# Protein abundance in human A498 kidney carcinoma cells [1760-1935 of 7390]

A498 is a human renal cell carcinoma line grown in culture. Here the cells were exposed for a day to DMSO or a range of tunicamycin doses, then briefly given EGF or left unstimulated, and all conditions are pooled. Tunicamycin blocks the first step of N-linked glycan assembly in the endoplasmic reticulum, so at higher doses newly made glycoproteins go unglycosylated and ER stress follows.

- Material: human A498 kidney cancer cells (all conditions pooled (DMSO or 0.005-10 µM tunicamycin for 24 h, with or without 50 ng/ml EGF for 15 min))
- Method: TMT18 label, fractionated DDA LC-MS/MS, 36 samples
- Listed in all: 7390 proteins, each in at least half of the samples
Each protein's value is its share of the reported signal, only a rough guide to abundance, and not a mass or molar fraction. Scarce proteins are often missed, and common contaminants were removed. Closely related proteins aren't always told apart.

| rank | gene | accession | protein | share (%) |
| --- | --- | --- | --- | --- |
| 1760 | GPX1 | P07203 | Glutathione peroxidase 1 | 0.013 |
| 1761 | PDHB | P11177 | Pyruvate dehydrogenase E1 component subunit beta, mitochondrial | 0.013 |
| 1762 | SEPTIN8 | Q92599 | Septin-8 | 0.013 |
| 1763 | MIPEP | Q99797 | Mitochondrial intermediate peptidase | 0.013 |
| 1764 | CAB39 | Q9Y376 | Calcium-binding protein 39 | 0.013 |
| 1765 | SRSF9 | Q13242 | Serine/arginine-rich splicing factor 9 | 0.013 |
| 1766 | PRPSAP2 | O60256 | Phosphoribosyl pyrophosphate synthase-associated protein 2 | 0.013 |
| 1767 | PSMB8 | P28062 | Proteasome subunit beta type-8 | 0.013 |
| 1768 | FNBP1L | Q5T0N5 | Formin-binding protein 1-like | 0.013 |
| 1769 | CC2D1A | Q6P1N0 | Coiled-coil and C2 domain-containing protein 1A | 0.013 |
| 1770 | VPS18 | Q9P253 | Vacuolar protein sorting-associated protein 18 homolog | 0.013 |
| 1771 | PRRC2A | P48634 | Protein PRRC2A | 0.013 |
| 1772 | CD59 | P13987 | CD59 glycoprotein | 0.013 |
| 1773 | SEC24B | O95487 | Protein transport protein Sec24B | 0.013 |
| 1774 | TBC1D4 | O60343 | TBC1 domain family member 4 | 0.013 |
| 1775 | GOLGA1 | Q92805 | Golgin subfamily A member 1 | 0.013 |
| 1776 | PURB | Q96QR8 | Transcriptional regulator protein Pur-beta | 0.013 |
| 1777 | ABHD10 | Q9NUJ1 | Palmitoyl-protein thioesterase ABHD10, mitochondrial | 0.013 |
| 1778 | GNE | Q9Y223 | Bifunctional UDP-N-acetylglucosamine 2-epimerase/N-acetylmannosamine kinase | 0.013 |
| 1779 | PUM3 | Q15397 | Pumilio homolog 3 | 0.013 |
| 1780 | WASL | O00401 | Actin nucleation-promoting factor WASL | 0.013 |
| 1781 | KIF16B | Q96L93 | Kinesin-like protein KIF16B | 0.013 |
| 1782 | MAT2B | Q9NZL9 | Methionine adenosyltransferase 2 subunit beta | 0.013 |
| 1783 | TUBB3 | Q13509 | Tubulin beta-3 chain | 0.013 |
| 1784 | PCNP | Q8WW12 | PEST proteolytic signal-containing nuclear protein | 0.013 |
| 1785 | CNPY2 | Q9Y2B0 | Protein canopy homolog 2 | 0.013 |
| 1786 | COPG2 | Q9UBF2 | Coatomer subunit gamma-2 | 0.013 |
| 1787 | HBS1L | Q9Y450 | HBS1-like protein | 0.013 |
| 1788 | ECI1 | P42126 | Enoyl-CoA delta isomerase 1, mitochondrial | 0.013 |
| 1789 | RHPN2 | Q8IUC4 | Rhophilin-2 | 0.013 |
| 1790 | EIF1AX/EIF1AY | P47813 | Eukaryotic translation initiation factor 1A, X-chromosomal | 0.013 |
| 1791 | DAZAP1 | Q96EP5 | DAZ-associated protein 1 | 0.013 |
| 1792 | NOP14 | P78316 | Nucleolar protein 14 | 0.013 |
| 1793 | NUDCD3 | Q8IVD9 | NudC domain-containing protein 3 | 0.013 |
| 1794 | OCRL | Q01968 | Inositol polyphosphate 5-phosphatase OCRL | 0.013 |
| 1795 | COL4A2 | P08572 | Collagen alpha-2(IV) chain | 0.013 |
| 1796 | ZC3H15 | Q8WU90 | Zinc finger CCCH domain-containing protein 15 | 0.013 |
| 1797 | ASAP1 | Q9ULH1 | Arf-GAP with SH3 domain, ANK repeat and PH domain-containing protein 1 | 0.013 |
| 1798 | BTF3L4 | Q96K17 | Transcription factor BTF3 homolog 4 | 0.013 |
| 1799 | STAMBP | O95630 | STAM-binding protein | 0.013 |
| 1800 | ATP5IF1 | Q9UII2 | ATPase inhibitor, mitochondrial | 0.013 |
| 1801 | STK24 | Q9Y6E0 | Serine/threonine-protein kinase 24 | 0.013 |
| 1802 | SNX9 | Q9Y5X1 | Sorting nexin-9 | 0.013 |
| 1803 | WNK1 | Q9H4A3 | Serine/threonine-protein kinase WNK1 | 0.013 |
| 1804 | MRPS22 | P82650 | Small ribosomal subunit protein mS22 | 0.013 |
| 1805 | EXOC3 | O60645 | Exocyst complex component 3 | 0.013 |
| 1806 | NCK1 | P16333 | SH2/SH3 adapter protein NCK1 | 0.013 |
| 1807 | GTPBP4 | Q9BZE4 | GTP-binding protein 4 | 0.013 |
| 1808 | ACADM | P11310 | Medium-chain specific acyl-CoA dehydrogenase, mitochondrial | 0.013 |
| 1809 | DPP4 | P27487 | Dipeptidyl peptidase 4 | 0.013 |
| 1810 | ACOT13 | Q9NPJ3 | Acyl-coenzyme A thioesterase 13 | 0.013 |
| 1811 | WASHC4 | Q2M389 | WASH complex subunit 4 | 0.013 |
| 1812 | SAFB2 | Q14151 | Scaffold attachment factor B2 | 0.013 |
| 1813 | KPNA4 | O00629 | Importin subunit alpha-3 | 0.013 |
| 1814 | DNMT1 | P26358 | DNA (cytosine-5)-methyltransferase 1 | 0.013 |
| 1815 | PELP1 | Q8IZL8 | Proline-, glutamic acid- and leucine-rich protein 1 | 0.013 |
| 1816 | ITPR1 | Q14643 | Inositol 1,4,5-trisphosphate-gated calcium channel ITPR1 | 0.013 |
| 1817 | STT3B | Q8TCJ2 | Dolichyl-diphosphooligosaccharide--protein glycosyltransferase subunit STT3B | 0.013 |
| 1818 | ZNF622 | Q969S3 | Cytoplasmic 60S subunit biogenesis factor ZNF622 | 0.013 |
| 1819 | DLAT | P10515 | Dihydrolipoyllysine-residue acetyltransferase component of pyruvate dehydrogenase complex, mitochondrial | 0.013 |
| 1820 | IDH3A | P50213 | Isocitrate dehydrogenase [NAD] subunit alpha, mitochondrial | 0.013 |
| 1821 | MICALL1 | Q8N3F8 | MICAL-like protein 1 | 0.013 |
| 1822 | CYC1 | P08574 | Cytochrome c1, heme protein, mitochondrial | 0.013 |
| 1823 | TRMT10C | Q7L0Y3 | tRNA methyltransferase 10 homolog C | 0.013 |
| 1824 | PPIL3 | Q9H2H8 | Peptidyl-prolyl cis-trans isomerase-like 3 | 0.013 |
| 1825 | ATP6V0D1 | P61421 | V-type proton ATPase subunit d 1 | 0.013 |
| 1826 | RIPK1 | Q13546 | Receptor-interacting serine/threonine-protein kinase 1 | 0.013 |
| 1827 | SRP9 | P49458 | Signal recognition particle 9 kDa protein | 0.013 |
| 1828 | RUSF1 | Q96GQ5 | RUS family member 1 | 0.013 |
| 1829 | PAF1 | Q8N7H5 | RNA polymerase II-associated factor 1 homolog | 0.013 |
| 1830 | PIR | O00625 | Pirin | 0.013 |
| 1831 | MAD1L1 | Q9Y6D9 | Mitotic spindle assembly checkpoint protein MAD1 | 0.013 |
| 1832 | PRPF3 | O43395 | U4/U6 small nuclear ribonucleoprotein Prp3 | 0.013 |
| 1833 | PRPF31 | Q8WWY3 | U4/U6 small nuclear ribonucleoprotein Prp31 | 0.013 |
| 1834 | AP3M1 | Q9Y2T2 | AP-3 complex subunit mu-1 | 0.013 |
| 1835 | GTF2F1 | P35269 | General transcription factor IIF subunit 1 | 0.013 |
| 1836 | GOLIM4 | O00461 | Golgi integral membrane protein 4 | 0.013 |
| 1837 | ARID1A | O14497 | AT-rich interactive domain-containing protein 1A | 0.013 |
| 1838 | HLTF | Q14527 | Helicase-like transcription factor | 0.013 |
| 1839 | MAPRE3 | Q9UPY8 | Microtubule-associated protein RP/EB family member 3 | 0.013 |
| 1840 | TBCA | O75347 | Tubulin-specific chaperone A | 0.013 |
| 1841 | WDR11 | Q9BZH6 | WD repeat-containing protein 11 | 0.013 |
| 1842 | FHIP2A | Q5W0V3 | FHF complex subunit HOOK interacting protein 2A | 0.013 |
| 1843 | COBLL1 | Q53SF7 | Cordon-bleu protein-like 1 | 0.013 |
| 1844 | ERCC2 | P18074 | General transcription and DNA repair factor IIH helicase subunit XPD | 0.013 |
| 1845 | ENPEP | Q07075 | Glutamyl aminopeptidase | 0.013 |
| 1846 | SUN1 | O94901 | SUN domain-containing protein 1 | 0.013 |
| 1847 | CHMP2A | O43633 | Charged multivesicular body protein 2a | 0.013 |
| 1848 | RNF20 | Q5VTR2 | E3 ubiquitin-protein ligase BRE1A | 0.013 |
| 1849 | TM9SF4 | Q92544 | Transmembrane 9 superfamily member 4 | 0.013 |
| 1850 | MRC2 | Q9UBG0 | C-type mannose receptor 2 | 0.013 |
| 1851 | SNRNP40 | Q96DI7 | U5 small nuclear ribonucleoprotein 40 kDa protein | 0.013 |
| 1852 | ADD3 | Q9UEY8 | Gamma-adducin | 0.013 |
| 1853 | NEK9 | Q8TD19 | Serine/threonine-protein kinase Nek9 | 0.013 |
| 1854 | DNAJC10 | Q8IXB1 | DnaJ homolog subfamily C member 10 | 0.013 |
| 1855 | TUBG1 | P23258 | Tubulin gamma-1 chain | 0.013 |
| 1856 | TFAM | Q00059 | Transcription factor A, mitochondrial | 0.013 |
| 1857 | PEA15 | Q15121 | Astrocytic phosphoprotein PEA-15 | 0.013 |
| 1858 | DNAJC2 | Q99543 | DnaJ homolog subfamily C member 2 | 0.013 |
| 1859 | KPNA2 | P52292 | Importin subunit alpha-1 | 0.013 |
| 1860 | UBE2N/UBE2NL | P61088 | Ubiquitin-conjugating enzyme E2 N | 0.013 |
| 1861 | HP1BP3 | Q5SSJ5 | Heterochromatin protein 1-binding protein 3 | 0.013 |
| 1862 | VPS13A | Q96RL7 | Intermembrane lipid transfer protein VPS13A | 0.013 |
| 1863 | DDT/DDTL | P30046 | D-dopachrome decarboxylase | 0.013 |
| 1864 | RPLP1 | P05386 | Large ribosomal subunit protein P1 | 0.013 |
| 1865 | CTBP2 | P56545 | C-terminal-binding protein 2 | 0.013 |
| 1866 | TMEM43 | Q9BTV4 | Transmembrane protein 43 | 0.013 |
| 1867 | SRGAP1 | Q7Z6B7 | SLIT-ROBO Rho GTPase-activating protein 1 | 0.013 |
| 1868 | ANK2 | Q01484 | Ankyrin-2 | 0.013 |
| 1869 | UROD | P06132 | Uroporphyrinogen decarboxylase | 0.013 |
| 1870 | PARD3 | Q8TEW0 | Partitioning defective 3 homolog | 0.013 |
| 1871 | UTP15 | Q8TED0 | U3 small nucleolar RNA-associated protein 15 homolog | 0.013 |
| 1872 | PRRC2B | Q5JSZ5 | Protein PRRC2B | 0.013 |
| 1873 | EIF4E | P06730 | Eukaryotic translation initiation factor 4E | 0.013 |
| 1874 | NDUFB10 | O96000 | NADH dehydrogenase [ubiquinone] 1 beta subcomplex subunit 10 | 0.013 |
| 1875 | PPIP5K2 | O43314 | Inositol hexakisphosphate and diphosphoinositol-pentakisphosphate kinase 2 | 0.013 |
| 1876 | PSMB3 | P49720 | Proteasome subunit beta type-3 | 0.013 |
| 1877 | SLC25A1 | P53007 | Tricarboxylate transport protein, mitochondrial | 0.013 |
| 1878 | CHAMP1 | Q96JM3 | Chromosome alignment-maintaining phosphoprotein 1 | 0.013 |
| 1879 | DFFA | O00273 | DNA fragmentation factor subunit alpha | 0.013 |
| 1880 | UBE2M | P61081 | NEDD8-conjugating enzyme Ubc12 | 0.013 |
| 1881 | RETSAT | Q6NUM9 | All-trans-retinol 13,14-reductase | 0.013 |
| 1882 | ADSL | P30566 | Adenylosuccinate lyase | 0.013 |
| 1883 | ATL1 | Q8WXF7 | Atlastin-1 | 0.013 |
| 1884 | CRK | P46108 | Adapter molecule crk | 0.013 |
| 1885 | PNPO | Q9NVS9 | Pyridoxine-5'-phosphate oxidase | 0.013 |
| 1886 | MTIF2 | P46199 | Translation initiation factor IF-2, mitochondrial | 0.012 |
| 1887 | CFL2 | Q9Y281 | Cofilin-2 | 0.012 |
| 1888 | ELOC | Q15369 | Elongin-C | 0.012 |
| 1889 | CLPX | O76031 | ATP-dependent clpX-like chaperone, mitochondrial | 0.012 |
| 1890 | RFC4 | P35249 | Replication factor C subunit 4 | 0.012 |
| 1891 | FAM136A | Q96C01 | Protein FAM136A | 0.012 |
| 1892 | SNTB2 | Q13425 | Beta-2-syntrophin | 0.012 |
| 1893 | ECH1 | Q13011 | Delta(3,5)-Delta(2,4)-dienoyl-CoA isomerase, mitochondrial | 0.012 |
| 1894 | INTS1 | Q8N201 | Integrator complex subunit 1 | 0.012 |
| 1895 | ALDH3A2 | P51648 | Aldehyde dehydrogenase family 3 member A2 | 0.012 |
| 1896 | SMS | P52788 | Spermine synthase | 0.012 |
| 1897 | PUM1 | Q14671 | Pumilio homolog 1 | 0.012 |
| 1898 | NMD3 | Q96D46 | 60S ribosomal export protein NMD3 | 0.012 |
| 1899 | PPAT | Q06203 | Amidophosphoribosyltransferase | 0.012 |
| 1900 | ITGA3 | P26006 | Integrin alpha-3 | 0.012 |
| 1901 | SMG1 | Q96Q15 | Serine/threonine-protein kinase SMG1 | 0.012 |
| 1902 | CARS2 | Q9HA77 | Probable cysteine--tRNA ligase, mitochondrial | 0.012 |
| 1903 | IWS1 | Q96ST2 | Protein IWS1 homolog | 0.012 |
| 1904 | ABCC3 | O15438 | ATP-binding cassette sub-family C member 3 | 0.012 |
| 1905 | CHD2 | O14647 | Chromodomain-helicase-DNA-binding protein 2 | 0.012 |
| 1906 | OGFR | Q9NZT2 | Opioid growth factor receptor | 0.012 |
| 1907 | PLCB3 | Q01970 | 1-phosphatidylinositol 4,5-bisphosphate phosphodiesterase beta-3 | 0.012 |
| 1908 | GGCT | O75223 | Gamma-glutamylcyclotransferase | 0.012 |
| 1909 | MRTO4 | Q9UKD2 | mRNA turnover protein 4 homolog | 0.012 |
| 1910 | ARFGEF2 | Q9Y6D5 | Brefeldin A-inhibited guanine nucleotide-exchange protein 2 | 0.012 |
| 1911 | NRP2 | O60462 | Neuropilin-2 | 0.012 |
| 1912 | FAM114A2 | Q9NRY5 | Protein FAM114A2 | 0.012 |
| 1913 | CTSC | P53634 | Dipeptidyl peptidase 1 | 0.012 |
| 1914 | ZCCHC8 | Q6NZY4 | Zinc finger CCHC domain-containing protein 8 | 0.012 |
| 1915 | PSME3 | P61289 | Proteasome activator complex subunit 3 | 0.012 |
| 1916 | MEAK7 | Q6P9B6 | MTOR-associated protein MEAK7 | 0.012 |
| 1917 | DHX30 | Q7L2E3 | ATP-dependent RNA helicase DHX30 | 0.012 |
| 1918 | CTTNBP2NL | Q9P2B4 | CTTNBP2 N-terminal-like protein | 0.012 |
| 1919 | RBM26 | Q5T8P6 | RNA-binding protein 26 | 0.012 |
| 1920 | XRCC1 | P18887 | DNA repair protein XRCC1 | 0.012 |
| 1921 | MTPN | P58546 | Myotrophin | 0.012 |
| 1922 | SMCHD1 | A6NHR9 | Structural maintenance of chromosomes flexible hinge domain-containing protein 1 | 0.012 |
| 1923 | NDUFV2 | P19404 | NADH dehydrogenase [ubiquinone] flavoprotein 2, mitochondrial | 0.012 |
| 1924 | PSMB5 | P28074 | Proteasome subunit beta type-5 | 0.012 |
| 1925 | RRM2B | Q7LG56 | Ribonucleoside-diphosphate reductase subunit M2 B | 0.012 |
| 1926 | ADI1 | Q9BV57 | Acireductone dioxygenase | 0.012 |
| 1927 | TSFM | P43897 | Elongation factor Ts, mitochondrial | 0.012 |
| 1928 | RHOG | P84095 | Rho-related GTP-binding protein RhoG | 0.012 |
| 1929 | APBB1IP | Q7Z5R6 | Amyloid beta A4 precursor protein-binding family B member 1-interacting protein | 0.012 |
| 1930 | TIMM50 | Q3ZCQ8 | Mitochondrial import inner membrane translocase subunit TIM50 | 0.012 |
| 1931 | SRGAP2 | O75044 | SLIT-ROBO Rho GTPase-activating protein 2 | 0.012 |
| 1932 | RBM17 | Q96I25 | Splicing factor 45 | 0.012 |
| 1933 | ITSN2 | Q9NZM3 | Intersectin-2 | 0.012 |
| 1934 | PBDC1 | Q9BVG4 | Protein PBDC1 | 0.012 |
| 1935 | UBAP2 | Q5T6F2 | Ubiquitin-associated protein 2 | 0.012 |